**THBS1 Thrombospondin 1, Felis catus**

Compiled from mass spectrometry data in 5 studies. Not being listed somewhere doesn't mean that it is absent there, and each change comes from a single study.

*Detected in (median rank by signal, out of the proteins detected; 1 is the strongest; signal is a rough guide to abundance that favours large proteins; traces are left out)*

- blood serum | no. 66 of 860 (2 studies, 65 to 66)
- renal cortex | no. 120 of 2600 (1 study)
- renal medulla | no. 150 of 2400 (1 study)
- connective tissue | no. 300 of 1800 (1 study)
- oocytes | no. 1600 of 3200 (1 study)